## CLD1 (Cardiolipin-specific deacylase 1, mitochondrial), Saccharomyces cerevisiae

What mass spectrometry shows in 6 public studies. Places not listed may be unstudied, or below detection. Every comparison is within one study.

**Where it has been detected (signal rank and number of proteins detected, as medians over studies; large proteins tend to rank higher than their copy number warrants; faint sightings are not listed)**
* cultured cells	no. 2700 of 4000 (5 studies, 1700 to 3700)

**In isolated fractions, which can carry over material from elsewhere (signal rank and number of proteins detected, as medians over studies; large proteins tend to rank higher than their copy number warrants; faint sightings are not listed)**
* cultured cells, mitochondria	no. 570 of 2800 (1 study)

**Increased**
* diploid wine yeast Saccharomyces cerevisiae cultures grown in the glycerol evolution medium (glycerol, phenylalanine, threonine); glycerol-evolved clones vs parental strain, grown in the glycerol evolution medium: 3.1× (n=3)

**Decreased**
* Saccharomyces cerevisiae cells; 2 h recovery vs YPE growth, wild type: 1.9× (n=3)